# PXG3 Probable peroxygenase 3 in Arabidopsis thaliana

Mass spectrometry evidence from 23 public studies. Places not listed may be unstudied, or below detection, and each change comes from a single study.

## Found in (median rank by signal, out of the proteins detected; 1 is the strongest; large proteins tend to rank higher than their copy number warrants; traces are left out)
seed: #1400 of 7800 (1 study)
dry seed: #1000 of 2800 (1 study)
leaf epidermis (Arabidopsis thaliana with Fusarium graminearum): #1300 of 3600 (1 study)
leaf epidermis: #1400 of 3700 (1 study)
whole plant: #1600 of 4600 (3 studies, 600 to 1900)
leaf: #1300 of 2600 (7 studies, 330 to 2100)
rosette: #1800 of 4600 (2 studies, 1200 to 2500)

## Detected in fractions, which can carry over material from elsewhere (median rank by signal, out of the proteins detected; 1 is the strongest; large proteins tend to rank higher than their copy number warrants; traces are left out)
leaf, lipid droplets: #1 of 140 (1 study)
inflorescence, nuclei-enriched extract: #890 of 3200 (1 study)
seed, polysomes: #1300 of 5300 (1 study)

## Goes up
150 mM NaCl for 2 days vs untreated, in Col-0, in seedlings of Arabidopsis thaliana Col-0: 26-fold (n=3)
150 mM NaCl for 2 days vs untreated, in bes1-D, in seedlings of Arabidopsis thaliana bes1-D mutant: 18-fold (n=3)
snap33-1 mutant vs wild type, in 12-day-old Arabidopsis thaliana seedlings: 25-fold (n=3)
carbon starvation vs control with carbon, in Arabidopsis thaliana Col-0 plants: 30-fold (n=4)
nitrogen starvation vs control with nitrogen, in Arabidopsis thaliana Col-0 plants: 34-fold (n=4)
carbon starvation vs control with carbon, in atg5 knockout, in Arabidopsis thaliana plants: 62-fold (n=4)
nitrogen starvation vs control with nitrogen, in atg5 knockout, in Arabidopsis thaliana plants: 53-fold (n=4); this study has 4 more such comparisons

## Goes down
ciaf1-1 mutant vs wild type Col-0, in leaves of mature rosette of Arabidopsis thaliana: 1.3-fold (n=2)
pNHP1 line vs wild type, in leaves of 28-day-old Arabidopsis thaliana plants: 2.4-fold (n=3)
pNHP2 line vs wild type, in leaves of 28-day-old Arabidopsis thaliana plants: 2.1-fold (n=3)
imbibed (48 h) vs after-ripened seeds, monosomal fraction, in seeds of Arabidopsis thaliana accession Col-0: 24-fold (n=3)
imbibed (48 h) vs freshly harvested seeds, polysomal fraction, in seeds of Arabidopsis thaliana accession Col-0: 7.3-fold (n=3)
Cvi-0 vs Col-0, freshly harvested seeds, monosomal fraction, in seeds of Arabidopsis thaliana accession Cvi-0 vs seeds of Arabidopsis thaliana accession Col-0: quantified only in Col FH mono (n=3)